C05C8.7 mannose-6-phosphate isomerase, Caenorhabditis elegans [O16315]

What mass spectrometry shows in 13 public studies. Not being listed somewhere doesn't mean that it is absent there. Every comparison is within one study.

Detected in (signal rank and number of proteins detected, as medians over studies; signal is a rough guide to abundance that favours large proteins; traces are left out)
larva — no. 720 of 3300 (1 study)
young adult — no. 2400 of 5200 (2 studies, 1800 to 3000)
whole animal — no. 2700 of 5000 (3 studies, 2500 to 3200)
whole organism — no. 2800 of 4900 (2 studies, 2700 to 2800)

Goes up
L3 larvae (exiting dauer) vs dauer larvae, in whole daf-2(e1370) mutant Caenorhabditis elegans larvae: quantified only in L3 larva (n=3)

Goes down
adult day 10 vs adult day 1, in single whole adult Caenorhabditis elegans worms: quantified only in Day 1 (n=10)
UV-B (60 mJ/cm2, 6 h) vs mock treatment, in whole L1 larvae of Caenorhabditis elegans (wild type N2): 7.7× (n=5)
UV-B (60 mJ/cm2, 6 h) vs mock treatment, in whole L1 larvae of Caenorhabditis elegans lin-52(n771) mutants: 5.9× (n=5)
day 6 vs day 0, wild type, in insoluble protein aggregates from Caenorhabditis elegans: quantified only in wt D0 (n=3)
adult day 12 vs adult day 2, both control RNAi, in whole adult Caenorhabditis elegans worms fed E. coli HT115: 4.4× (n=5)
vhl-1(ok161) mutant vs wild type, in young adult Caenorhabditis elegans worms: 2.8× (n=3)
cisplatin (300 ug/ml, 6 h) vs untreated, in sek-1 mutants, in 1-day-old adult Caenorhabditis elegans sek-1 mutant worms: 1.9× (n=4)

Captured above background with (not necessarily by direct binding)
Sip1 pull-down vs pre-immune serum control, at 37 °C, in antiserum co-immunoprecipitations from lysate of mixed-stage Caenorhabditis elegans worms: quantified only in Sip1 37 °C (n=3)
Hsp16.2 pull-down vs pre-immune serum control, at 37 °C, in antiserum co-immunoprecipitations from lysate of mixed-stage Caenorhabditis elegans worms: quantified only in Hsp16.2 37 °C (n=3)